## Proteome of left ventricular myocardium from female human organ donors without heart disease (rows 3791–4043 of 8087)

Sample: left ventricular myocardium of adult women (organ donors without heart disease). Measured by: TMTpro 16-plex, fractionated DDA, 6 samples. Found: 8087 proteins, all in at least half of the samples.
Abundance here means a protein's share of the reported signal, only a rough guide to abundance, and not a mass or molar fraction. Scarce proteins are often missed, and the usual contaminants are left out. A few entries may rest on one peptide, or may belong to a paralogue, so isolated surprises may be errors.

| gene | name | amount (ppm) |
| --- | --- | --- |
| SNX8 | Sorting nexin-8 | 19 |
| WDR91 | WD repeat-containing protein 91 | 19 |
| ASPSCR1 | Tether containing UBX domain for GLUT4 | 19 |
| USP4 | Ubiquitin carboxyl-terminal hydrolase 4 | 19 |
| AACS | Acetoacetyl-CoA synthetase | 19 |
| ESAM | Endothelial cell-selective adhesion molecule | 19 |
| MAP2 | Microtubule-associated protein 2 | 19 |
| EMC10 | ER membrane protein complex subunit 10 | 19 |
| H1-2 | Histone H1.2 | 19 |
| TMED5 | Transmembrane emp24 domain-containing protein 5 | 19 |
| FBXO3 | F-box only protein 3 | 19 |
| GAS6 | Growth arrest-specific protein 6 | 19 |
| TCEA1 | Transcription elongation factor A protein 1 | 19 |
| PPIC | Peptidyl-prolyl cis-trans isomerase C | 19 |
| CD38 | ADP-ribosyl cyclase/cyclic ADP-ribose hydrolase 1 | 19 |
| EIPR1 | EARP and GARP complex-interacting protein 1 | 19 |
| CADM1 | Cell adhesion molecule 1 | 19 |
| POLR3A | DNA-directed RNA polymerase III subunit RPC1 | 19 |
| SBF1 | Myotubularin-related protein 5 | 19 |
| HIF1AN | Hypoxia-inducible factor 1-alpha inhibitor | 19 |
| TRIP4 | Activating signal cointegrator 1 | 19 |
| FCSK | L-fucose kinase | 19 |
| RABL3 | Rab-like protein 3 | 19 |
| CD58 | Lymphocyte function-associated antigen 3 | 19 |
| ALAS1 | 5-aminolevulinate synthase, non-specific, mitochondrial | 19 |
| AVEN | Cell death regulator Aven | 19 |
| PM20D2 | Xaa-Arg dipeptidase | 19 |
| MFAP1 | Microfibrillar-associated protein 1 | 19 |
| IGKV3-20 | Immunoglobulin kappa variable 3-20 | 19 |
| CRPPA | D-ribitol-5-phosphate cytidylyltransferase | 19 |
| CTSL | Procathepsin L | 19 |
| FBXO21 | F-box only protein 21 | 19 |
| POTEI | POTE ankyrin domain family member I | 19 |
| GUCY1A2 | Guanylate cyclase soluble subunit alpha-2 | 19 |
| CLIC6 | Chloride intracellular channel protein 6 | 19 |
| CRMP1 | Dihydropyrimidinase-related protein 1 | 19 |
| RABGGTB | Geranylgeranyl transferase type-2 subunit beta | 19 |
| WASHC3 | WASH complex subunit 3 | 19 |
| EIF2D | Eukaryotic translation initiation factor 2D | 19 |
| PDF | Peptide deformylase, mitochondrial | 19 |
| RAP2B | Ras-related protein Rap-2b | 19 |
| SYNGR2 | Synaptogyrin-2 | 19 |
| SHC1 | SHC-transforming protein 1 | 18 |
| CIAO1 | Probable cytosolic iron-sulfur protein assembly protein CIAO1 | 18 |
| STK33 | Serine/threonine-protein kinase 33 | 18 |
| DDX18 | ATP-dependent RNA helicase DDX18 | 18 |
| ATP6V1G2 | V-type proton ATPase subunit G 2 | 18 |
| AKAP8L | A-kinase anchor protein 8-like | 18 |
| DCTD | Deoxycytidylate deaminase | 18 |
| ACOT1 | Acyl-coenzyme A thioesterase 1 | 18 |
| ASPN | Asporin | 18 |
| LSM3 | U6 snRNA-associated Sm-like protein LSm3 | 18 |
| MSTO1 | Protein misato homolog 1 | 18 |
| PNKP | Bifunctional polynucleotide phosphatase/kinase | 18 |
| ITCH | E3 ubiquitin-protein ligase Itchy homolog | 18 |
| POMGNT1 | Protein O-linked-mannose beta-1,2-N-acetylglucosaminyltransferase 1 | 18 |
| GAS7 | Growth arrest-specific protein 7 | 18 |
| SDC4 | Syndecan-4 | 18 |
| METTL3 | N(6)-adenosine-methyltransferase catalytic subunit METTL3 | 18 |
| MCRIP1 | Mapk-regulated corepressor-interacting protein 1 | 18 |
| BECN1 | Beclin-1 | 18 |
| MGME1 | Mitochondrial genome maintenance exonuclease 1 | 18 |
| OSBPL11 | Oxysterol-binding protein-related protein 11 | 18 |
| PXDNL | Probable oxidoreductase PXDNL | 18 |
| SLC15A4 | Solute carrier family 15 member 4 | 18 |
| C19orf53 | Leydig cell tumor 10 kDa protein homolog | 18 |
| TRMT1L | tRNA (guanine(27)-N(2))-dimethyltransferase | 18 |
| PLBD1 | Phospholipase B-like 1 | 18 |
| HDGFL3 | Hepatoma-derived growth factor-related protein 3 | 18 |
| TMEM186 | Transmembrane protein 186 | 18 |
| TXNL4A | Thioredoxin-like protein 4A | 18 |
| DNLZ | DNL-type zinc finger protein | 18 |
| COG8 | Conserved oligomeric Golgi complex subunit 8 | 18 |
| RNF146 | E3 ubiquitin-protein ligase RNF146 | 18 |
| IGHA2 | Immunoglobulin heavy constant alpha 2 | 18 |
| DCAF7 | DDB1- and CUL4-associated factor 7 | 18 |
| PLPP7 | Inactive phospholipid phosphatase 7 | 18 |
| IGHV3-74 | Immunoglobulin heavy variable 3-74 | 18 |
| NUDCD1 | NudC domain-containing protein 1 | 18 |
| PPP1R14C | Protein phosphatase 1 regulatory subunit 14C | 18 |
| HMGA1 | High mobility group protein HMG-I/HMG-Y | 18 |
| SMTNL2 | Smoothelin-like protein 2 | 18 |
| LARP7 | La-related protein 7 | 18 |
| BCCIP | BRCA2 and CDKN1A-interacting protein | 18 |
| EPB42 | Protein 4.2 | 18 |
| DDHD2 | Triacylglycerol hydrolase DDHD2 | 18 |
| PLTP | Phospholipid transfer protein | 18 |
| HM13 | Signal peptide peptidase | 18 |
| ANPEP | Aminopeptidase N | 18 |
| ULK3 | Serine/threonine-protein kinase ULK3 | 18 |
| ATP5F1E | ATP synthase F(1) complex subunit epsilon, mitochondrial | 18 |
| C6orf136 | Uncharacterized protein C6orf136 | 18 |
| DCAF11 | DDB1- and CUL4-associated factor 11 | 18 |
| HACD1 | Very-long-chain (3R)-3-hydroxyacyl-CoA dehydratase 1 | 18 |
| NELFA | Negative elongation factor A | 18 |
| PGK2 | Phosphoglycerate kinase 2 | 18 |
| GOLGA1 | Golgin subfamily A member 1 | 18 |
| FCGRT | IgG receptor FcRn large subunit p51 | 18 |
| NELFB | Negative elongation factor B | 18 |
| GNG2 | Guanine nucleotide-binding protein G(I)/G(S)/G(O) subunit gamma-2 | 18 |
| AP3M1 | AP-3 complex subunit mu-1 | 18 |
| FGD5 | FYVE, RhoGEF and PH domain-containing protein 5 | 18 |
| BORCS5 | BLOC-1-related complex subunit 5 | 18 |
| FRYL | Protein furry homolog-like | 18 |
| FMOD | Fibromodulin | 18 |
| FMNL1 | Formin-like protein 1 | 18 |
| LEMD3 | Inner nuclear membrane protein Man1 | 18 |
| WIPF1 | WAS/WASL-interacting protein family member 1 | 18 |
| ACAT2 | Acetyl-CoA acetyltransferase, cytosolic | 18 |
| UBAP2 | Ubiquitin-associated protein 2 | 18 |
| WDR77 | Methylosome protein WDR77 | 17 |
| EML4 | Echinoderm microtubule-associated protein-like 4 | 17 |
| TMEM214 | Transmembrane protein 214 | 17 |
| HDAC1 | Histone deacetylase 1 | 17 |
| VPS39 | Vam6/Vps39-like protein | 17 |
| ARMC6 | Armadillo repeat-containing protein 6 | 17 |
| NXN | Nucleoredoxin | 17 |
| HSPA14 | Heat shock 70 kDa protein 14 | 17 |
| SASH1 | SAM and SH3 domain-containing protein 1 | 17 |
| ADGRE5 | Adhesion G protein-coupled receptor E5 | 17 |
| ZNF330 | Zinc finger protein 330 | 17 |
| MKRN2 | E3 ubiquitin-protein ligase makorin-2 | 17 |
| GNAQ | Guanine nucleotide-binding protein G(q) subunit alpha | 17 |
| LGALSL | Galectin-related protein | 17 |
| TRIP6 | Thyroid receptor-interacting protein 6 | 17 |
| ZFYVE1 | Zinc finger FYVE domain-containing protein 1 | 17 |
| FMR1 | Fragile X messenger ribonucleoprotein 1 | 17 |
| RARS2 | Probable arginine--tRNA ligase, mitochondrial | 17 |
| LARP4B | La-related protein 4B | 17 |
| RASA1 | Ras GTPase-activating protein 1 | 17 |
| SEC61A1 | Protein transport protein Sec61 subunit alpha isoform 1 | 17 |
| AKR1C2 | Aldo-keto reductase family 1 member C2 | 17 |
| SSU72 | RNA polymerase II subunit A C-terminal domain phosphatase SSU72 | 17 |
| ENY2 | Transcription and mRNA export factor ENY2 | 17 |
| TRIAP1 | TP53-regulated inhibitor of apoptosis 1 | 17 |
| UMPS | Uridine 5'-monophosphate synthase | 17 |
| CHERP | Calcium homeostasis endoplasmic reticulum protein | 17 |
| NMT2 | Glycylpeptide N-tetradecanoyltransferase 2 | 17 |
| RTF1 | RNA polymerase-associated protein RTF1 homolog | 17 |
| SNRPE | Small nuclear ribonucleoprotein E | 17 |
| OAT | Ornithine aminotransferase, mitochondrial | 17 |
| TSC22D2 | TSC22 domain family protein 2 | 17 |
| ERLIN1 | Erlin-1 | 17 |
| JPT1 | Jupiter microtubule associated homolog 1 | 17 |
| PIGK | GPI-anchor transamidase | 17 |
| NPC1 | NPC intracellular cholesterol transporter 1 | 17 |
| PLRG1 | Pleiotropic regulator 1 | 17 |
| MBLAC2 | Acyl-coenzyme A thioesterase MBLAC2 | 17 |
| DDI2 | Protein DDI1 homolog 2 | 17 |
| TOP1 | DNA topoisomerase 1 | 17 |
| SNCA | Alpha-synuclein | 17 |
| CETN2 | Centrin-2 | 17 |
| FNTB | Protein farnesyltransferase subunit beta | 17 |
| MIOS | GATOR2 complex protein MIOS | 17 |
| ZER1 | Protein zer-1 homolog | 17 |
| FGF1 | Fibroblast growth factor 1 | 17 |
| MYCBP | c-Myc-binding protein | 17 |
| GAS2 | Growth arrest-specific protein 2 | 17 |
| TPD52L1 | Tumor protein D53 | 17 |
| SUMO1 | Small ubiquitin-related modifier 1 | 17 |
| PRKAB1 | 5'-AMP-activated protein kinase subunit beta-1 | 17 |
| CMPK2 | UMP-CMP kinase 2, mitochondrial | 17 |
| VKORC1L1 | Vitamin K epoxide reductase complex subunit 1-like protein 1 | 17 |
| COA4 | Cytochrome c oxidase assembly factor 4 homolog, mitochondrial | 17 |
| POLG2 | DNA polymerase subunit gamma-2 | 17 |
| KAT8 | Histone acetyltransferase KAT8 | 17 |
| TRAPPC13 | Trafficking protein particle complex subunit 13 | 17 |
| POLG | DNA polymerase subunit gamma-1 | 17 |
| WDR87 | WD repeat-containing protein 87 | 17 |
| ATP8A1 | Phospholipid-transporting ATPase IA | 17 |
| BCR | Breakpoint cluster region protein | 17 |
| ARHGEF10L | Rho guanine nucleotide exchange factor 10-like protein | 17 |
| EFEMP2 | EGF-containing fibulin-like extracellular matrix protein 2 | 17 |
| TRAPPC4 | Trafficking protein particle complex subunit 4 | 17 |
| OSBPL9 | Oxysterol-binding protein-related protein 9 | 17 |
| UBE2Q1 | Ubiquitin-conjugating enzyme E2 Q1 | 17 |
| PELP1 | Proline-, glutamic acid- and leucine-rich protein 1 | 17 |
| VAMP7 | Vesicle-associated membrane protein 7 | 17 |
| TRIM72 | Tripartite motif-containing protein 72 | 17 |
| ZFYVE19 | Abscission/NoCut checkpoint regulator | 17 |
| MIEF1 |  | 17 |
| GPSM1 | G-protein-signaling modulator 1 | 17 |
| RBM10 |  | 17 |
| AKT1S1 | Proline-rich AKT1 substrate 1 | 17 |
| TRIQK | Triple QxxK/R motif-containing protein | 17 |
| ITGA3 | Integrin alpha-3 | 17 |
| GGA3 | ADP-ribosylation factor-binding protein GGA3 | 17 |
| LIN7A | Protein lin-7 homolog A | 17 |
| TWF1 | Twinfilin-1 | 17 |
| SHOC2 | Leucine-rich repeat protein SHOC-2 | 17 |
| BCL2L1 | Bcl-2-like protein 1 | 17 |
| ASH2L | Set1/Ash2 histone methyltransferase complex subunit ASH2 | 17 |
| PPP6R1 | Serine/threonine-protein phosphatase 6 regulatory subunit 1 | 17 |
| DHX32 | Putative pre-mRNA-splicing factor ATP-dependent RNA helicase DHX32 | 17 |
| UBE2G2 | Ubiquitin-conjugating enzyme E2 G2 | 17 |
| ELAC2 | Zinc phosphodiesterase ELAC protein 2 | 17 |
| N6AMT1 |  | 17 |
| PAPSS2 | Bifunctional 3'-phosphoadenosine 5'-phosphosulfate synthase 2 | 17 |
| OGFR | Opioid growth factor receptor | 16 |
| RBX1 | E3 ubiquitin-protein ligase RBX1 | 16 |
| CYP20A1 | Cytochrome P450 20A1 | 16 |
| CCDC186 | Coiled-coil domain-containing protein 186 | 16 |
| RHOC | Rho-related GTP-binding protein RhoC | 16 |
| RNF126 | E3 ubiquitin-protein ligase RNF126 | 16 |
| TMED1 | Transmembrane emp24 domain-containing protein 1 | 16 |
| SCLY | Selenocysteine lyase | 16 |
| PYM1 | Partner of Y14 and mago | 16 |
| IPO9 | Importin-9 | 16 |
| FADS3 | Fatty acid desaturase 3 | 16 |
| ATP2C1 | Calcium-transporting ATPase type 2C member 1 | 16 |
| NDUFA1 | NADH dehydrogenase [ubiquinone] 1 alpha subcomplex subunit 1 | 16 |
| RHOQ | Rho-related GTP-binding protein RhoQ | 16 |
| NUDT15 | Nucleotide triphosphate diphosphatase NUDT15 | 16 |
| PTTG1IP | Pituitary tumor-transforming gene 1 protein-interacting protein | 16 |
| SH3GL2 | Endophilin-A1 | 16 |
| LLGL1 | Lethal(2) giant larvae protein homolog 1 | 16 |
| SLC9A1 | Sodium/hydrogen exchanger 1 | 16 |
| MAGI1 | Membrane-associated guanylate kinase, WW and PDZ domain-containing protein 1 | 16 |
| RAB13 | Ras-related protein Rab-13 | 16 |
| GATD1 | Glutamine amidotransferase-like class 1 domain-containing protein 1 | 16 |
| TUBG1 | Tubulin gamma-1 chain | 16 |
| GAB1 | GRB2-associated-binding protein 1 | 16 |
| MVK | Mevalonate kinase | 16 |
| PSME3IP1 | PSME3-interacting protein | 16 |
| CRBN | Protein cereblon | 16 |
| UBTF | Nucleolar transcription factor 1 | 16 |
| PURB | Transcriptional regulator protein Pur-beta | 16 |
| RBMXL1 | RNA binding motif protein, X-linked-like-1 | 16 |
| NSMCE2 | E3 SUMO-protein ligase NSE2 | 16 |
| RBM17 | Splicing factor 45 | 16 |
| DKC1 | H/ACA ribonucleoprotein complex subunit DKC1 | 16 |
| YES1 | Tyrosine-protein kinase Yes | 16 |
| RMDN3 | Regulator of microtubule dynamics protein 3 | 16 |
| TMEM256 | Transmembrane protein 256 | 16 |
| LNX2 | Ligand of Numb protein X 2 | 16 |
| IMPA2 | Inositol monophosphatase 2 | 16 |
| COMMD6 | COMM domain-containing protein 6 | 16 |
| ANKRD13A | Ankyrin repeat domain-containing protein 13A | 16 |
| ACTL6A | Actin-like protein 6A | 16 |
| PIK3CA | Phosphatidylinositol 4,5-bisphosphate 3-kinase catalytic subunit alpha isoform | 16 |
| WIPI2 | WD repeat domain phosphoinositide-interacting protein 2 | 16 |
| TNIK | TRAF2 and NCK-interacting protein kinase | 16 |
| TCF25 | Ribosome quality control complex subunit TCF25 | 16 |
| KDM3B | Lysine-specific demethylase 3B | 16 |
| SUMO2 | Small ubiquitin-related modifier 2 | 16 |
| NIPBL | Nipped-B-like protein | 16 |
| ABLIM3 | Actin-binding LIM protein 3 | 16 |
| ATXN3 | Ataxin-3 | 16 |
| CMTR1 | Cap-specific mRNA (nucleoside-2'-O-)-methyltransferase 1 | 16 |
| GET4 | Golgi to ER traffic protein 4 homolog | 16 |
| COL5A2 | Collagen alpha-2(V) chain | 16 |
| OSTF1 | Osteoclast-stimulating factor 1 | 16 |
| IFNGR1 | Interferon gamma receptor 1 | 16 |